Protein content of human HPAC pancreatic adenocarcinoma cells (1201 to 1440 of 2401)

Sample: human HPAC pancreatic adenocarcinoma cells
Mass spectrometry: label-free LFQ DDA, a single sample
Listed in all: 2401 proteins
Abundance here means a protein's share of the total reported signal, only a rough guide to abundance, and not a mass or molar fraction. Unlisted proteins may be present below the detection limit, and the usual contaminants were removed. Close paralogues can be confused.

1201. SMARCA5, SWI/SNF-related matrix-associated actin-dependent regulator of chromatin subfamily A member 5 [O60264]  72 ppm
1202. DNAJC3, DnaJ homolog subfamily C member 3 [Q13217]  72 ppm
1203. CYB5B, Cytochrome b5 type B [O43169]  72 ppm
1204. IDH3A, Isocitrate dehydrogenase [NAD] subunit alpha, mitochondrial [P50213]  72 ppm
1205. WDR77, Methylosome protein WDR77 [Q9BQA1]  72 ppm
1206. TFAM, Transcription factor A, mitochondrial [Q00059]  72 ppm
1207. NOMO2/NOMO3, BOS complex subunit NOMO2 [Q5JPE7]  72 ppm
1208. ALDH16A1, Aldehyde dehydrogenase family 16 member A1 [Q8IZ83]  72 ppm
1209. SLC25A6, ADP/ATP translocase 3 [P12236]  71 ppm
1210. GALE, UDP-glucose 4-epimerase [Q14376]  71 ppm
1211. TBCB, Tubulin-folding cofactor B [Q99426]  71 ppm
1212. AIP, AH receptor-interacting protein [O00170]  71 ppm
1213. TICAM2/TMED7, TIR domain-containing adapter molecule 2 [Q86XR7]  71 ppm
1214. LIMS1, LIM and senescent cell antigen-like-containing domain protein 1 [P48059]  71 ppm
1215. MGST3, Glutathione S-transferase 3, mitochondrial [O14880]  71 ppm
1216. HSD17B12, Very-long-chain 3-oxoacyl-CoA reductase [Q53GQ0]  71 ppm
1217. NLN, Neurolysin, mitochondrial [Q9BYT8]  70 ppm
1218. PDE12, 2',5'-phosphodiesterase 12 [Q6L8Q7]  70 ppm
1219. KPNA3, Importin subunit alpha-4 [O00505]  70 ppm
1220. NIT2, Omega-amidase NIT2 [Q9NQR4]  70 ppm
1221. CSNK2B, Casein kinase II subunit beta [P67870]  70 ppm
1222. AKR1C2, Aldo-keto reductase family 1 member C2 [P52895]  70 ppm
1223. PRPF6, Pre-mRNA-processing factor 6 [O94906]  70 ppm
1224. TCOF1, Treacle protein [Q13428]  69 ppm
1225. PRKAR1A, cAMP-dependent protein kinase type I-alpha regulatory subunit [P10644]  69 ppm
1226. RPRD1B, Regulation of nuclear pre-mRNA domain-containing protein 1B [Q9NQG5]  69 ppm
1227. PPP2R2A, Serine/threonine-protein phosphatase 2A 55 kDa regulatory subunit B alpha isoform [P63151]  69 ppm
1228. KPNA6/KPNA5, Importin subunit alpha-7 [O60684]  69 ppm
1229. NUDT4, Diphosphoinositol polyphosphate phosphohydrolase 2 [Q9NZJ9]  69 ppm
1230. PADI1, Protein-arginine deiminase type-1 [Q9ULC6]  69 ppm
1231. PPIL1, Peptidyl-prolyl cis-trans isomerase-like 1 [Q9Y3C6]  69 ppm
1232. NUP205, Nuclear pore complex protein Nup205 [Q92621]  69 ppm
1233. EBNA1BP2, Probable rRNA-processing protein EBP2 [Q99848]  68 ppm
1234. GNAI3, Guanine nucleotide-binding protein G(i) subunit alpha-3 [P08754]  68 ppm
1235. ENAH, Protein enabled homolog [Q8N8S7]  68 ppm
1236. RECQL, ATP-dependent DNA helicase Q1 [P46063]  68 ppm
1237. NAA10, N-alpha-acetyltransferase 10 [P41227]  68 ppm
1238. CKAP5, Cytoskeleton-associated protein 5 [Q14008]  68 ppm
1239. SPCS1, Signal peptidase complex subunit 1 [Q9Y6A9]  68 ppm
1240. WBP11, WW domain-binding protein 11 [Q9Y2W2]  68 ppm
1241. GALNT3, Polypeptide N-acetylgalactosaminyltransferase 3 [Q14435]  67 ppm
1242. COPZ1, Coatomer subunit zeta-1 [P61923]  67 ppm
1243. CARHSP1, Calcium-regulated heat-stable protein 1 [Q9Y2V2]  67 ppm
1244. AK1, Adenylate kinase isoenzyme 1 [P00568]  67 ppm
1245. GOLM1, Golgi membrane protein 1 [Q8NBJ4]  67 ppm
1246. COX6B1, Cytochrome c oxidase subunit 6B1 [P14854]  67 ppm
1247. FAM50A, Protein FAM50A [Q14320]  67 ppm
1248. SSR4, Translocon-associated protein subunit delta [P51571]  67 ppm
1249. BAIAP2, BAR/IMD domain-containing adapter protein 2 [Q9UQB8]  67 ppm
1250. RRM2, Ribonucleoside-diphosphate reductase subunit M2 [P31350]  67 ppm
1251. TOP1, DNA topoisomerase 1 [P11387]  67 ppm
1252. NRDC, Nardilysin [O43847]  66 ppm
1253. PABPN1/BCL2L2, Polyadenylate-binding protein 2 [Q86U42]  66 ppm
1254. EPB41L2, Band 4.1-like protein 2 [O43491]  66 ppm
1255. ASNS, Asparagine synthetase [glutamine-hydrolyzing] [P08243]  66 ppm
1256. UBA3, NEDD8-activating enzyme E1 catalytic subunit [Q8TBC4]  66 ppm
1257. RAP1GDS1, Rap1 GTPase-GDP dissociation stimulator 1 [P52306]  66 ppm
1258. MESD, LRP chaperone MESD [Q14696]  65 ppm
1259. DNAJA2, DnaJ homolog subfamily A member 2 [O60884]  65 ppm
1260. ARPC1A, Actin-related protein 2/3 complex subunit 1A [Q92747]  65 ppm
1261. NAXE, NAD(P)H-hydrate epimerase [Q8NCW5]  65 ppm
1262. AHCYL1, S-adenosylhomocysteine hydrolase-like protein 1 [O43865]  65 ppm
1263. PPIH, Peptidyl-prolyl cis-trans isomerase H [O43447]  65 ppm
1264. ATP2B4, Plasma membrane calcium-transporting ATPase 4 [P23634]  65 ppm
1265. APLP2, Amyloid beta precursor like protein 2 [Q06481]  65 ppm
1266. CPNE1, Copine-1 [Q99829]  65 ppm
1267. GNAS, Guanine nucleotide-binding protein G(s) subunit alpha isoforms short [P63092]  64 ppm
1268. SRRM1, Serine/arginine repetitive matrix protein 1 [Q8IYB3]  64 ppm
1269. GRB2, Growth factor receptor-bound protein 2 [P62993]  64 ppm
1270. IPO4, Importin-4 [Q8TEX9]  64 ppm
1271. STT3A, Dolichyl-diphosphooligosaccharide--protein glycosyltransferase subunit STT3A [P46977]  64 ppm
1272. PEA15, Astrocytic phosphoprotein PEA-15 [Q15121]  64 ppm
1273. PPP5C, Serine/threonine-protein phosphatase 5 [P53041]  64 ppm
1274. ATP6V1B2, V-type proton ATPase subunit B, brain isoform [P21281]  64 ppm
1275. CTSZ, Cathepsin Z [Q9UBR2]  64 ppm
1276. CTSA, Lysosomal protective protein [P10619]  64 ppm
1277. GCLM, Glutamate--cysteine ligase regulatory subunit [P48507]  63 ppm
1278. PON2, Serum paraoxonase/arylesterase 2 [Q15165]  63 ppm
1279. ENSA, Alpha-endosulfine [O43768]  63 ppm
1280. ARHGEF1, Rho guanine nucleotide exchange factor 1 [Q92888]  63 ppm
1281. SPR, Sepiapterin reductase [P35270]  62 ppm
1282. ACACA, Acetyl-CoA carboxylase 1 [Q13085]  62 ppm
1283. COPS6, COP9 signalosome complex subunit 6 [Q7L5N1]  62 ppm
1284. UBE2Z, Ubiquitin-conjugating enzyme E2 Z [Q9H832]  62 ppm
1285. SF3B6, Splicing factor 3B subunit 6 [Q9Y3B4]  62 ppm
1286. DDX18, ATP-dependent RNA helicase DDX18 [Q9NVP1]  61 ppm
1287. PPP1R13L, RelA-associated inhibitor [Q8WUF5]  61 ppm
1288. ITPRID2, Protein ITPRID2 [P28290]  61 ppm
1289. PRRC2C, Protein PRRC2C [Q9Y520]  61 ppm
1290. SEC24C, Protein transport protein Sec24C [P53992]  61 ppm
1291. ITGB6, Integrin beta-6 [P18564]  61 ppm
1292. MOB1A, MOB kinase activator 1A [Q9H8S9]  61 ppm
1293. FBLIM1, Filamin-binding LIM protein 1 [Q8WUP2]  61 ppm
1294. ADRM1, Proteasomal ubiquitin receptor ADRM1 [Q16186]  61 ppm
1295. EEF1A2, Elongation factor 1-alpha 2 [Q05639]  61 ppm
1296. PFKM, ATP-dependent 6-phosphofructokinase, muscle type [P08237]  61 ppm
1297. SMARCC2, SWI/SNF complex subunit SMARCC2 [Q8TAQ2]  61 ppm
1298. SRSF5, Serine/arginine-rich splicing factor 5 [Q13243]  61 ppm
1299. GIPC1, PDZ domain-containing protein GIPC1 [O14908]  60 ppm
1300. PAWR, PRKC apoptosis WT1 regulator protein [Q96IZ0]  60 ppm
1301. RAC2, Ras-related C3 botulinum toxin substrate 2 [P15153]  60 ppm
1302. GRN, Progranulin [P28799]  60 ppm
1303. PHF5A, PHD finger-like domain-containing protein 5A [Q7RTV0]  60 ppm
1304. PYCR2, Pyrroline-5-carboxylate reductase 2 [Q96C36]  60 ppm
1305. BTF3L4, Transcription factor BTF3 homolog 4 [Q96K17]  60 ppm
1306. ARPC5L, Actin-related protein 2/3 complex subunit 5-like protein [Q9BPX5]  60 ppm
1307. SCARB2, Lysosome membrane protein 2 [Q14108]  60 ppm
1308. MSH6, DNA mismatch repair protein Msh6 [P52701]  60 ppm
1309. SRSF10, Serine/arginine-rich splicing factor 10 [O75494]  60 ppm
1310. RAE1, mRNA export factor RAE1 [P78406]  60 ppm
1311. LSM6, U6 snRNA-associated Sm-like protein LSm6 [P62312]  59 ppm
1312. PFKL, ATP-dependent 6-phosphofructokinase, liver type [P17858]  59 ppm
1313. FKBP2, Peptidyl-prolyl cis-trans isomerase FKBP2 [P26885]  59 ppm
1314. SEC22B, Vesicle-trafficking protein SEC22b [O75396]  59 ppm
1315. SRM, Spermidine synthase [P19623]  59 ppm
1316. GATAD2A, Transcriptional repressor p66-alpha [Q86YP4]  59 ppm
1317. OPA1, Dynamin-like GTPase OPA1, mitochondrial [O60313]  59 ppm
1318. PALLD, Palladin [Q8WX93]  58 ppm
1319. SF3B5, Splicing factor 3B subunit 5 [Q9BWJ5]  58 ppm
1320. ARL8A, ADP-ribosylation factor-like protein 8A [Q96BM9]  58 ppm
1321. APP, Amyloid-beta precursor protein [P05067]  58 ppm
1322. PFDN5, Prefoldin subunit 5 [Q99471]  58 ppm
1323. DBI, Acyl-CoA-binding protein [P07108]  58 ppm
1324. TRIP13, Pachytene checkpoint protein 2 homolog [Q15645]  58 ppm
1325. PNN, Pinin [Q9H307]  58 ppm
1326. LBH, Protein LBH [Q53QV2]  58 ppm
1327. NDUFA13, NADH dehydrogenase [ubiquinone] 1 alpha subcomplex subunit 13 [Q9P0J0]  58 ppm
1328. FAF2, FAS-associated factor 2 [Q96CS3]  58 ppm
1329. HSPBP1, Hsp70-binding protein 1 [Q9NZL4]  58 ppm
1330. PFDN6, Prefoldin subunit 6 [O15212]  57 ppm
1331. HPCAL1, Hippocalcin-like protein 1 [P37235]  57 ppm
1332. ECE1, Endothelin-converting enzyme 1 [P42892]  57 ppm
1333. CGN, Cingulin [Q9P2M7]  57 ppm
1334. HINT2, Adenosine 5'-monophosphoramidase HINT2 [Q9BX68]  57 ppm
1335. MTREX, Exosome RNA helicase MTR4 [P42285]  57 ppm
1336. GPS1, COP9 signalosome complex subunit 1 [Q13098]  57 ppm
1337. RPA2, Replication protein A 32 kDa subunit [P15927]  57 ppm
1338. MYADM, Myeloid-associated differentiation marker [Q96S97]  57 ppm
1339. STXBP2, Syntaxin-binding protein 2 [Q15833]  57 ppm
1340. PSIP1, PC4 and SFRS1-interacting protein [O75475]  57 ppm
1341. NCAPG, Condensin complex subunit 3 [Q9BPX3]  57 ppm
1342. RTRAF, RNA transcription, translation and transport factor protein [Q9Y224]  56 ppm
1343. SCAMP3, Secretory carrier-associated membrane protein 3 [O14828]  56 ppm
1344. GALNT7, N-acetylgalactosaminyltransferase 7 [Q86SF2]  56 ppm
1345. CHCHD2/CHCHD2P9, Coiled-coil-helix-coiled-coil-helix domain-containing protein 2 [Q9Y6H1]  56 ppm
1346. AP1G1, AP-1 complex subunit gamma-1 [O43747]  56 ppm
1347. ZNF185, Zinc finger protein 185 [O15231]  56 ppm
1348. PRPF4, U4/U6 small nuclear ribonucleoprotein Prp4 [O43172]  56 ppm
1349. IGF2BP2, Insulin-like growth factor 2 mRNA-binding protein 2 [Q9Y6M1]  56 ppm
1350. CD55, Complement decay-accelerating factor [P08174]  56 ppm
1351. PRKAR2A, cAMP-dependent protein kinase type II-alpha regulatory subunit [P13861]  56 ppm
1352. MET, Hepatocyte growth factor receptor [P08581]  56 ppm
1353. VAPA, Vesicle-associated membrane protein-associated protein A [Q9P0L0]  56 ppm
1354. ZNF207, BUB3-interacting and GLEBS motif-containing protein ZNF207 [O43670]  56 ppm
1355. TCERG1, Transcription elongation regulator 1 [O14776]  56 ppm
1356. PYCR1, Pyrroline-5-carboxylate reductase 1, mitochondrial [P32322]  55 ppm
1357. SRSF11, Serine/arginine-rich splicing factor 11 [Q05519]  55 ppm
1358. SGTA, Small glutamine-rich tetratricopeptide repeat-containing protein alpha [O43765]  55 ppm
1359. TK1, Thymidine kinase, cytosolic [P04183]  55 ppm
1360. NAGK, N-acetyl-D-glucosamine kinase [Q9UJ70]  55 ppm
1361. TBL1XR1, F-box-like/WD repeat-containing protein TBL1XR1 [Q9BZK7]  55 ppm
1362. NOP2, 28S rRNA (cytosine(4447)-C(5))-methyltransferase [P46087]  55 ppm
1363. SEC24B, Protein transport protein Sec24B [O95487]  55 ppm
1364. CDC5L, Cell division cycle 5-like protein [Q99459]  55 ppm
1365. COPS2, COP9 signalosome complex subunit 2 [P61201]  55 ppm
1366. ADD1, Alpha-adducin [P35611]  55 ppm
1367. PGRMC2, Membrane-associated progesterone receptor component 2 [O15173]  55 ppm
1368. DYNC1LI2, Cytoplasmic dynein 1 light intermediate chain 2 [O43237]  55 ppm
1369. NOSIP, Nitric oxide synthase-interacting protein [Q9Y314]  54 ppm
1370. SNRPE, Small nuclear ribonucleoprotein E [P62304]  54 ppm
1371. RBM12, RNA-binding protein 12 [Q9NTZ6]  54 ppm
1372. RNF213, E3 ubiquitin-protein ligase RNF213 [Q63HN8]  54 ppm
1373. CD109, CD109 antigen [Q6YHK3]  54 ppm
1374. EML2, Echinoderm microtubule-associated protein-like 2 [O95834]  54 ppm
1375. MARCKSL1, MARCKS-related protein [P49006]  54 ppm
1376. USP14, Ubiquitin carboxyl-terminal hydrolase 14 [P54578]  54 ppm
1377. PRPF40A, Pre-mRNA-processing factor 40 homolog A [O75400]  54 ppm
1378. ETHE1, Persulfide dioxygenase ETHE1, mitochondrial [O95571]  54 ppm
1379. PFDN1, Prefoldin subunit 1 [O60925]  54 ppm
1380. SOAT1, Sterol O-acyltransferase 1 [P35610]  54 ppm
1381. GNG12, Guanine nucleotide-binding protein G(I)/G(S)/G(O) subunit gamma-12 [Q9UBI6]  54 ppm
1382. SUPT5H, Transcription elongation factor SPT5 [O00267]  54 ppm
1383. NT5DC1, 5'-nucleotidase domain-containing protein 1 [Q5TFE4]  53 ppm
1384. ATOX1, Copper transport protein ATOX1 [O00244]  53 ppm
1385. HMGN1, Non-histone chromosomal protein HMG-14 [P05114]  53 ppm
1386. PPP3R1, Calcineurin subunit B type 1 [P63098]  53 ppm
1387. ACOX1, Peroxisomal acyl-coenzyme A oxidase 1 [Q15067]  53 ppm
1388. RBM42, RNA-binding protein 42 [Q9BTD8]  53 ppm
1389. SYNGR2, Synaptogyrin-2 [O43760]  53 ppm
1390. MYG1, MYG1 exonuclease [Q9HB07]  53 ppm
1391. SRPRB, Signal recognition particle receptor subunit beta [Q9Y5M8]  53 ppm
1392. AP3B1, AP-3 complex subunit beta-1 [O00203]  53 ppm
1393. PTPN11, Tyrosine-protein phosphatase non-receptor type 11 [Q06124]  53 ppm
1394. LSM2, U6 snRNA-associated Sm-like protein LSm2 [Q9Y333]  53 ppm
1395. TTC1, Tetratricopeptide repeat protein 1 [Q99614]  53 ppm
1396. RNPS1, RNA-binding protein with serine-rich domain 1 [Q15287]  53 ppm
1397. SLC25A13, Electrogenic aspartate/glutamate antiporter SLC25A13, mitochondrial [Q9UJS0]  53 ppm
1398. SNRPG/SNRPGP15, Small nuclear ribonucleoprotein G [P62308]  52 ppm
1399. DDX23, Probable ATP-dependent RNA helicase DDX23 [Q9BUQ8]  52 ppm
1400. VAMP8, Vesicle-associated membrane protein 8 [Q9BV40]  52 ppm
1401. PES1, Pescadillo homolog [O00541]  52 ppm
1402. STT3B, Dolichyl-diphosphooligosaccharide--protein glycosyltransferase subunit STT3B [Q8TCJ2]  52 ppm
1403. CKS1B, Cyclin-dependent kinases regulatory subunit 1 [P61024]  52 ppm
1404. DDX39A, ATP-dependent RNA helicase DDX39A [O00148]  52 ppm
1405. RAB21, Ras-related protein Rab-21 [Q9UL25]  52 ppm
1406. PCK2, Phosphoenolpyruvate carboxykinase [GTP], mitochondrial [Q16822]  51 ppm
1407. FDXR, NADPH:adrenodoxin oxidoreductase, mitochondrial [P22570]  51 ppm
1408. GBE1, 1,4-alpha-glucan-branching enzyme [Q04446]  51 ppm
1409. ATP5IF1, ATPase inhibitor, mitochondrial [Q9UII2]  51 ppm
1410. AP3D1, AP-3 complex subunit delta-1 [O14617]  51 ppm
1411. RDX, Radixin [P35241]  51 ppm
1412. CLTB, Clathrin light chain B [P09497]  51 ppm
1413. LANCL1, Glutathione S-transferase LANCL1 [O43813]  51 ppm
1414. MRE11, Double-strand break repair protein MRE11 [P49959]  51 ppm
1415. VAMP2, Vesicle-associated membrane protein 2 [P63027]  51 ppm
1416. COPS4, COP9 signalosome complex subunit 4 [Q9BT78]  51 ppm
1417. CTBP2, C-terminal-binding protein 2 [P56545]  51 ppm
1418. ILK, Scaffold protein ILK [Q13418]  51 ppm
1419. EIF4A2, Eukaryotic initiation factor 4A-II [Q14240]  51 ppm
1420. F11R, Junctional adhesion molecule A [Q9Y624]  51 ppm
1421. TMEM33, Transmembrane protein 33 [P57088]  51 ppm
1422. CTSE, Cathepsin E [P14091]  51 ppm
1423. LARP1, La-related protein 1 [Q6PKG0]  51 ppm
1424. EDC4, Enhancer of mRNA-decapping protein 4 [Q6P2E9]  50 ppm
1425. MAP4K4, Mitogen-activated protein kinase kinase kinase kinase 4 [O95819]  50 ppm
1426. SLC16A3, Monocarboxylate transporter 4 [O15427]  50 ppm
1427. TOMM34, Mitochondrial import receptor subunit TOM34 [Q15785]  50 ppm
1428. LAMP2, Lysosome-associated membrane glycoprotein 2 [P13473]  50 ppm
1429. PML, Protein PML [P29590]  50 ppm
1430. CFL2, Cofilin-2 [Q9Y281]  50 ppm
1431. UAP1, UDP-N-acetylhexosamine pyrophosphorylase [Q16222]  50 ppm
1432. TP53BP1, TP53-binding protein 1 [Q12888]  50 ppm
1433. CIAPIN1, Anamorsin [Q6FI81]  49 ppm
1434. YTHDF2, YTH domain-containing family protein 2 [Q9Y5A9]  49 ppm
1435. BAX, Apoptosis regulator BAX [Q07812]  49 ppm
1436. TATDN1, Deoxyribonuclease TATDN1 [Q6P1N9]  49 ppm
1437. SNX2, Sorting nexin-2 [O60749]  49 ppm
1438. CRYZ, Quinone oxidoreductase [Q08257]  49 ppm
1439. OCIAD1, OCIA domain-containing protein 1 [Q9NX40]  49 ppm
1440. TACO1, Translational activator of cytochrome c oxidase 1 [Q9BSH4]  49 ppm